# Macaca fascicularis ND3 (NADH-ubiquinone oxidoreductase chain 3)

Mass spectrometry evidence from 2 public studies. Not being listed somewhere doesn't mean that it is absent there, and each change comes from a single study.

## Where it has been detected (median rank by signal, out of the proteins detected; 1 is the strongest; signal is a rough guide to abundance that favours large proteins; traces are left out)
liver; rank 1700 of 4300 (1 study)
spinal cord; rank 1900 of 5200 (1 study)
cerebral cortex; rank 2400 of 5300 (1 study)